# Ube2t Ubiquitin-conjugating enzyme E2 T in Rattus norvegicus [G3V6M7]

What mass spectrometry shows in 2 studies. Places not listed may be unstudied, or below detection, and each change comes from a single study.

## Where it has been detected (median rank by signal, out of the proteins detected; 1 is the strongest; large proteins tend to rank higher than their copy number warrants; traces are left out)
- INS-1E cells | rank 490 of 10000 (1 study)
- heart primordium | rank 4900 of 7200 (1 study)

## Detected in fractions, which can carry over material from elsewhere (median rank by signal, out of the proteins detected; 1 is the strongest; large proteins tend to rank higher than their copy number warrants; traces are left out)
- INS-1E cells, cytoplasm | rank 170 of 6800 (1 study)

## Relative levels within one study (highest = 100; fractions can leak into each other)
- fractions of INS-1E cells: cytoplasm 100, whole 24, membranes 1, nucleus 1

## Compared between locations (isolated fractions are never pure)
- Rattus norvegicus INS-1E cells | cytoplasm vs total lysate | 2.9x higher (n=3)
- Rattus norvegicus INS-1E cells | membrane fraction vs total lysate | 49x lower (n=3)
- Rattus norvegicus INS-1E cells | nucleus vs total lysate | 60x lower (n=3)